Title: Metabolites identified in whole raspberry fruit (Rubus idaeus)

Whole raspberries were analysed by untargeted liquid chromatography–tandem mass spectrometry as part of a global food metabolomics survey. Compounds were named by matching fragment spectra to reference libraries, which recovers only a small part of what the fruit contains.

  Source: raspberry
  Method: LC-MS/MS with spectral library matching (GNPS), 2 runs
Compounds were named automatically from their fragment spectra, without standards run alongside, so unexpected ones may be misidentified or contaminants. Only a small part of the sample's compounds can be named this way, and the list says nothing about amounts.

  Citric acid	identified in 2 of 2 runs
  Phenylalanine	identified in 2 of 2 runs
  Tryptophan	identified in 2 of 2 runs
  Epicatechin	identified in 1 of 2 runs
  Glycerophosphocholine	identified in 1 of 2 runs
  Pantothenic acid	identified in 1 of 2 runs
  Tyrosine	identified in 1 of 2 runs

Citric acid, a major fruit acid, and the flavan-3-ol epicatechin are typical constituents of berries.